== Tropomyosin alpha-3 chain (TPM3), Homo sapiens (entries 1 to 276 of 1384) ==

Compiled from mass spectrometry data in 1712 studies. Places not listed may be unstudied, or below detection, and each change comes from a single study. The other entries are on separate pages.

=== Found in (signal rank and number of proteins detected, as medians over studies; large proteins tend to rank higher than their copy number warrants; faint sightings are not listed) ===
MD55A3 cells — rank 13 of 7700 (1 study)
right atrial appendage — rank 11 of 3900 (1 study)
appendix — rank 9 of 2000 (1 study)
soleus muscle — rank 14 of 4700 (2 studies, 7 to 21)
left atrium — rank 17 of 5300 (1 study)
peripheral blood mononuclear cells — rank 19 of 5900 (5 studies, 7 to 3200)
muscle-tendon tissue — rank 14 of 3000 (1 study)
SET-2 cells — rank 25 of 5900 (1 study)
UT-7 cells — rank 25 of 5900 (1 study)
NBL-S cells — rank 22 of 3900 (1 study)
SCC61 cells — rank 21 of 3300 (1 study)
type 1 skeletal muscle fibers — rank 16 of 1900 (1 study)
monocyte-derived dendritic cells — rank 17 of 2100 (1 study)
seminal vesicle — rank 16 of 1800 (1 study)
microglia — rank 32 of 7200 (1 study)
PL-21 cells — rank 29 of 5700 (1 study)
NLF cells — rank 23 of 3600 (1 study)
anus — rank 20 of 2600 (1 study)
placental villi (Homo sapiens with Zika virus) — rank 23 of 3200 (1 study)
HEL92.1.7 cells — rank 33 of 5800 (1 study)
KG-1a cells — rank 34 of 6000 (1 study)
CD34+ hematopoietic stem/progenitor cells — rank 37 of 7000 (1 study)
NT2 cells — rank 35 of 6100 (2 studies, 14 to 56)
SKM-1 cells — rank 35 of 6000 (1 study)
skeletal muscle fibers — rank 21 of 2200 (7 studies, 6 to 120)
stem cell-derived cerebral organoids — rank 34 of 5600 (1 study)
OCI-AML5 cells — rank 38 of 5900 (1 study)
vertebra — rank 38 of 5700 (1 study)
induced regulatory T cells — rank 30 of 3500 (1 study)
OE19 cells — rank 29 of 3200 (1 study)
bronchial epithelial cells (Homo sapiens with Severe acute respiratory syndrome coronavirus 2) — rank 38 of 5400 (1 study)
PLB-985 cells — rank 40 of 5900 (1 study)
skeletal muscle — rank 24 of 2100 (17 studies, middle half 15 to 28)
iPSC-derived myoblasts — rank 41 of 5700 (1 study)
activated CD4+ T cells — rank 32 of 3400 (1 study)
peripheral blood AML blasts — rank 41 of 5500 (1 study)
bronchial epithelial cells (Homo sapiens with Severe acute respiratory syndrome-related coronavirus) — rank 41 of 5400 (1 study)
HSB-2 cells — rank 33 of 3300 (1 study)
left ventricle — rank 42 of 5000 (3 studies, 34 to 180)
skin-derived mast cells — rank 38 of 4100 (1 study)
ERα-CALUX cells — rank 41 of 4700 (1 study)
HUVEC-CS cells — rank 47 of 5900 (1 study)
KG-1 cells — rank 48 of 6000 (1 study)
OPM-2 cells — rank 56 of 8100 (1 study)
H9 embryonic stem cells — rank 42 of 4600 (1 study)
MM6 cells — rank 48 of 5900 (1 study)
peripheral blood leukocytes — rank 40 of 4100 (1 study)
dermal lymphatic endothelial cells — rank 44 of 4600 (1 study)
143B cells — rank 44 of 4500 (1 study)
SNU-475 cells — rank 21 of 1000 (1 study)
NT2-D1 cells — rank 47 of 4800 (1 study)
LOUCY cells — rank 41 of 3600 (1 study)
OCI-AML2 cells — rank 53 of 6100 (1 study)
BEAS-2B cells — rank 50 of 5100 (2 studies, 40 to 59)
platelets — rank 39 of 3100 (7 studies, 13 to 60)
JSQ-3 cells — rank 40 of 3300 (1 study)
ECRF24 cells — rank 41 of 3300 (1 study)
PEER cells — rank 42 of 3400 (1 study)
lung microvascular endothelial cells — rank 49 of 4600 (1 study)
OMM2.5 cells — rank 42 of 3400 (1 study)
A375R cells — rank 55 of 5600 (1 study)
peripheral blood leukemia cells — rank 55 of 5600 (3 studies, 44 to 78)
cytotrophoblast progenitor cells — rank 40 of 2900 (1 study)
SIG-M5 cells — rank 58 of 5800 (1 study)
AML blasts — rank 54 of 5000 (1 study)
BLM cells — rank 67 of 7700 (1 study)
Mono-Mac-6 cells — rank 59 of 6000 (1 study)
ME-1 cells — rank 58 of 5800 (1 study)
PANC-1 and stellate cell co-culture — rank 36 of 2200 (1 study)
Ewing sarcoma cells — rank 66 of 7300 (1 study)
P12-ICHIKAWA cells — rank 45 of 3300 (1 study)
KGN cells — rank 50 of 4100 (3 studies, 42 to 170)
ALL-SIL cells — rank 45 of 3300 (1 study)
CCRF-CEM cells — rank 48 of 3600 (1 study)
hESC-derived organoids — rank 68 of 7200 (1 study)
gingival fibroblasts (Homo sapiens with Human alphaherpesvirus 1) — rank 58 of 5200 (1 study)
EOL-1 cells — rank 64 of 5900 (1 study)
ACHN cells — rank 49 of 3400 (1 study)
colon goblet cells — rank 69 of 6800 (1 study)
SKOV3-IP1 cells — rank 67 of 6300 (1 study)
SQ20B cells — rank 49 of 3200 (1 study)
MOLT-16 cells — rank 50 of 3400 (1 study)
duodenum — rank 32 of 1300 (2 studies, 20 to 43)
THP-1 cells (Homo sapiens with Semliki Forest virus) — rank 61 of 4900 (1 study)
RS4;11 cells — rank 67 of 5800 (1 study)
NCI-H2030 cells — rank 66 of 5600 (2 studies, 60 to 73)
transplanted colon organoids — rank 61 of 4700 (1 study)
leukemic stem/progenitor cells — rank 79 of 7800 (1 study)
HCC1937 cells — rank 57 of 4100 (1 study)
QH cells — rank 54 of 3500 (1 study)
white blood cells — rank 42 of 2100 (2 studies, 39 to 45)
HPAF-II cells — rank 48 of 2700 (3 studies, 34 to 690)
EA.hy926 cells — rank 82 of 7900 (2 studies, 68 to 96)
bone marrow mesenchymal stromal cells — rank 64 of 4800 (2 studies, 53 to 76)
A-498 cells — rank 68 of 5300 (2 studies, 55 to 81)
mobilized peripheral blood CD34+ cells — rank 86 of 8300 (1 study)
Hs 766T cells — rank 46 of 2400 (2 studies, 40 to 53)
IMR-90 cells — rank 83 of 7500 (1 study)
HFF-1 cells (Homo sapiens with Monkeypox virus) — rank 53 of 3000 (1 study)
ascending colon — rank 46 of 2300 (1 study)
CD34+ bone marrow cells — rank 62 of 4100 (1 study)
T24 cells — rank 53 of 3000 (3 studies, 27 to 120)
HBEC3-KT cells — rank 67 of 4600 (1 study)
umbilical vein endothelial cells — rank 64 of 4100 (6 studies, 28 to 680)
MFM223 and MDA-MB-231 cells — rank 84 of 6900 (1 study)
endothelial colony forming cells — rank 92 of 8300 (1 study)
H1688 cells — rank 47 of 2200 (1 study)
BT-474 cells — rank 78 of 5800 (4 studies, 69 to 3600)
T-ALL cells — rank 70 of 4800 (2 studies, 58 to 83)
SEM cells — rank 92 of 8100 (1 study)
aortic endothelial cells — rank 81 of 6100 (2 studies, 19 to 140)
KARPAS-45 cells — rank 60 of 3400 (1 study)
NCI-H1568 cells — rank 89 of 7200 (1 study)
OCI-AML3 cells — rank 76 of 5100 (2 studies, 31 to 120)
blood outgrowth endothelial cells — rank 99 of 8300 (1 study)
bronchial epithelial cells — rank 66 of 3700 (3 studies, 42 to 1000)
heart — rank 53 of 2400 (6 studies, 4 to 860)
SK-MEL-239 cells — rank 75 of 4700 (1 study)
tonsil — rank 66 of 3600 (2 studies, 64 to 68)
blood platelets — rank 56 of 2600 (4 studies, 56 to 65)
H1299 cells — rank 96 of 7300 (3 studies, 75 to 260)
SD-1 cells — rank 85 of 5700 (1 study)
HFFF2 cells — rank 92 of 6700 (1 study)
gingival epithelial cells — rank 38 of 1100 (1 study)
colon organoids — rank 98 of 7500 (1 study)
AML cells — rank 88 of 6000 (3 studies, 40 to 490)
HCT-15 cells — rank 88 of 5900 (2 studies, 65 to 110)
RPTEC/TERT1 cells — rank 66 of 3300 (2 studies, 39 to 93)
metastatic pancreatic ductal adenocarcinoma tumor — rank 96 of 7000 (1 study)
stem cell-derived islets — rank 79 of 4700 (1 study)
PSN1 cells — rank 110 of 8900 (1 study)
cardiac endothelial cells — rank 110 of 8400 (1 study)
BxPC-3 cells — rank 62 of 2800 (4 studies, 53 to 100)
iPSC-derived macrophages — rank 78 of 4500 (4 studies, 33 to 480)
pancreatic tumor epithelium — rank 66 of 3200 (1 study)
HPAC cells — rank 55 of 2200 (2 studies, 53 to 57)
podocytes — rank 58 of 2400 (1 study)
endometrium — rank 74 of 4000 (1 study)
SK-MEL-147 cells — rank 110 of 8000 (1 study)
adipose-derived stem cells — rank 66 of 3100 (1 study)
HFE cells — rank 49 of 1700 (1 study)
LP-1 cells — rank 110 of 8100 (1 study)
Capan-2 cells — rank 60 of 2400 (3 studies, 47 to 520)
NCI-H1650 cells — rank 71 of 3300 (1 study)
HPDE cells — rank 62 of 2500 (1 study)
lung endothelial cells — rank 110 of 8500 (1 study)
LNCaP AI cells — rank 100 of 6700 (1 study)
bone marrow mesenchymal progenitor cells — rank 74 of 3500 (1 study)
lentoid bodies — rank 120 of 8700 (1 study)
HFF-1 cells — rank 87 of 4700 (4 studies, 44 to 440)
SK-BR-3 cells — rank 95 of 5600 (3 studies, 45 to 3500)
NUGC cells — rank 61 of 2200 (1 study)
Expi293F cells — rank 75 of 3400 (1 study)
iPSC-derived astrocytes (Homo sapiens with JC polyomavirus) — rank 110 of 7600 (1 study)
92-1 cells — rank 71 of 2900 (1 study)
AGS cells — rank 95 of 5300 (3 studies, 84 to 480)
BJ-5ta cells — rank 100 of 6400 (1 study)
kidney tubules — rank 93 of 5000 (1 study)
PL45 cells — rank 66 of 2500 (1 study)
hepatic stellate cells — rank 110 of 6400 (1 study)
keratinocytes — rank 86 of 4100 (6 studies, 26 to 590)
HFFF-TERT fibroblasts (Homo sapiens with Vaccinia virus) — rank 110 of 6900 (2 studies, 60 to 170)
pancreatic ductal adenocarcinoma xenograft (Homo sapiens with Mus musculus) — rank 72 of 2800 (1 study)
THP-1 cells (Homo sapiens with Mycobacterium marinum) — rank 76 of 3100 (1 study)
JeKo-1 cells — rank 100 of 5500 (1 study)
SUIT-2 cells — rank 66 of 2300 (2 studies, 57 to 76)
CFPAC-1 cells — rank 66 of 2200 (2 studies, 60 to 71)
pelvis bone marrow — rank 100 of 5500 (1 study)
VL-17A cells — rank 110 of 6100 (1 study)
HFFF-TERT fibroblasts — rank 120 of 6900 (2 studies, 70 to 160)
Huh7 xenograft tumor (Homo sapiens with Mus musculus) — rank 95 of 4400 (1 study)
macrophages — rank 86 of 3600 (2 studies, 27 to 150)
H4 cells — rank 100 of 5100 (1 study)
BT-20 cells — rank 110 of 6000 (2 studies, 85 to 140)
ML-2 cells — rank 110 of 5800 (1 study)
A549-ACE2 cells (Homo sapiens with Severe acute respiratory syndrome-related coronavirus) — rank 110 of 5700 (1 study)
CD4+CCR6+ T cells — rank 100 of 5000 (1 study)
pelvis — rank 110 of 5400 (1 study)
Caki-1 cells — rank 71 of 2200 (3 studies, 41 to 590)
OVCAR-3 cells — rank 130 of 7300 (3 studies, 31 to 580)
synovial fibroblasts — rank 97 of 4100 (2 studies, 57 to 140)
Hs68 cells — rank 52 of 1200 (1 study)
differentiated SH-SY5Y cells — rank 56 of 1300 (1 study)
kidney endothelial cells — rank 140 of 8500 (1 study)
SW1990 cells — rank 130 of 7000 (1 study)
liver endothelial cells — rank 140 of 8400 (1 study)
brain microvascular endothelial cells — rank 110 of 4900 (5 studies, 48 to 220)
lung tumor — rank 110 of 4700 (5 studies, 24 to 2100)
low-density neutrophils — rank 89 of 3200 (1 study)
colon submucosa/wall — rank 86 of 3000 (1 study)
HFFF-TERT fibroblasts (Homo sapiens with human cytomegalovirus) — rank 120 of 5800 (1 study)
BeWo b30 cells — rank 100 of 4000 (1 study)
LX-2 cells — rank 140 of 7300 (2 studies, 130 to 140)
UPMD2 cells — rank 90 of 3200 (1 study)
T2 cells — rank 110 of 4700 (1 study)
HMC3 cells — rank 140 of 8200 (1 study)
HPB-ALL cells — rank 92 of 3200 (1 study)
THP-1 cells — rank 110 of 4400 (17 studies, middle half 76 to 230)
menstrual blood-derived mesenchymal stem cells — rank 58 of 1300 (1 study)
infected red blood cells (Plasmodium falciparum with Homo sapiens) — rank 71 of 1900 (1 study)
lung alveoli — rank 67 of 1700 (1 study)
brain endothelial cells — rank 150 of 8500 (1 study)
skull — rank 110 of 4200 (2 studies, 49 to 160)
glioblastoma tumor — rank 92 of 3100 (1 study)
colon cancer cells — rank 130 of 6100 (1 study)
neutrophils — rank 90 of 2900 (5 studies, 14 to 100)
trophectoderm stem cells — rank 93 of 3000 (1 study)
aortic smooth muscle cells — rank 120 of 5300 (1 study)
HFF-1 cells (Homo sapiens with Human betaherpesvirus 5) — rank 120 of 5100 (1 study)
inner foreskin — rank 41 of 580 (1 study)
monocyte-derived macrophages — rank 110 of 3900 (10 studies, middle half 92 to 160)
femoral artery — rank 100 of 3600 (1 study)
right atrium — rank 120 of 5200 (2 studies, 18 to 230)
Caco-2 cells — rank 120 of 4500 (7 studies, 45 to 830)
lung — rank 92 of 2900 (10 studies, middle half 59 to 200)
entorhinal cortex — rank 120 of 4800 (1 study)
AC16 cells — rank 140 of 6500 (2 studies, 89 to 190)
pheochromocytoma cells — rank 110 of 3600 (1 study)
iPSC-derived cardiomyocytes — rank 140 of 6000 (7 studies, 61 to 1000)
pancreatic tumor — rank 130 of 5100 (4 studies, 80 to 320)
fibroblasts (Homo sapiens with Murine respirovirus) — rank 150 of 7300 (1 study)
MOLM-13 cells — rank 140 of 5800 (3 studies, 64 to 140)
patient-derived glioblastoma cells — rank 120 of 4100 (1 study)
ChiPS4 cells — rank 110 of 3900 (1 study)
H1975 cells — rank 100 of 3000 (1 study)
HUVEC — rank 140 of 6000 (7 studies, 27 to 940)
SW48 cells — rank 110 of 3400 (1 study)
distal colon — rank 73 of 1600 (1 study)
T47D cells — rank 120 of 4300 (8 studies, middle half 53 to 220)
skin dermal-epidermal junction — rank 56 of 920 (1 study)
Mast97 cells — rank 170 of 8700 (1 study)
hepatic progenitor cells — rank 110 of 3400 (1 study)
bone marrow leukemic blasts — rank 87 of 2200 (1 study)
SK-N-SH cells (Homo sapiens with Severe acute respiratory syndrome coronavirus 2) — rank 130 of 4600 (1 study)
colorectal tumor — rank 120 of 4000 (5 studies, 45 to 500)
proximal colon — rank 75 of 1600 (1 study)
SH-SY5Y cells — rank 160 of 7300 (14 studies, middle half 64 to 300)
hepatocyte-like cells — rank 110 of 3300 (1 study)
dermal fibroblasts — rank 140 of 5300 (10 studies, middle half 96 to 200)
MM.1S cells — rank 140 of 5400 (7 studies, 48 to 520)
melanoma — rank 170 of 7300 (3 studies, 75 to 430)
KYSE-270 cells — rank 180 of 8300 (1 study)
liver metastasis — rank 170 of 7000 (1 study)
ARPE-19 cells — rank 160 of 6600 (2 studies, 31 to 290)
astrocytes (Homo sapiens with Human immunodeficiency virus 1 with Severe acute respiratory syndrome coronavirus 2) — rank 150 of 5600 (1 study)
OE33 cells — rank 140 of 4600 (2 studies, 93 to 180)
trigeminal ganglion — rank 98 of 2300 (1 study)
perirhinal cortex — rank 140 of 4900 (1 study)
HMEC-1 cells — rank 120 of 3300 (1 study)
outer foreskin — rank 51 of 600 (1 study)
SW1463 cells — rank 190 of 8600 (1 study)
fibroblasts — rank 160 of 5700 (6 studies, 73 to 620)
ovarian tumor — rank 180 of 7300 (3 studies, 140 to 190)
neural stem cells — rank 190 of 8400 (2 studies, 36 to 350)
UPMM2 cells — rank 120 of 3000 (1 study)
colon mucosa — rank 130 of 3700 (4 studies, 110 to 380)
MAST109 cells — rank 200 of 8700 (1 study)
bone marrow stromal stem cells — rank 130 of 3700 (1 study)
olfactory bulb — rank 130 of 3300 (1 study)
coronary artery endothelial cells — rank 140 of 3900 (4 studies, 48 to 680)
UPMM3 cells — rank 120 of 3200 (1 study)
enteroids — rank 180 of 6300 (1 study)
astrocytes (Homo sapiens with Severe acute respiratory syndrome coronavirus 2) — rank 160 of 5600 (1 study)
naive B cells — rank 130 of 3300 (2 studies, 50 to 200)
HFFF2 cells (Homo sapiens with Human betaherpesvirus 5) — rank 180 of 6800 (1 study)
hippocampal graft (Homo sapiens with Mus musculus) — rank 200 of 7600 (1 study)
HFFF-TERT fibroblasts (Homo sapiens with Human betaherpesvirus 5) — rank 190 of 7000 (2 studies, 160 to 220)
SU.86.86 cells — rank 200 of 7900 (1 study)
GP2d cells — rank 180 of 6200 (1 study)
regulatory T cells — rank 130 of 3100 (1 study)
circulating osteoprogenitor cells — rank 120 of 2900 (1 study)
H4 neuroglioma cells — rank 140 of 3500 (1 study)
PNT1A cells — rank 170 of 5300 (1 study)
SK-N-BE(2) cells (Homo sapiens with Human alphaherpesvirus 3) — rank 180 of 5600 (1 study)
KCNR cells — rank 220 of 8700 (1 study)
Merkel cell carcinoma xenograft tumor (Homo sapiens with Mus musculus) — rank 240 of 11000 (1 study)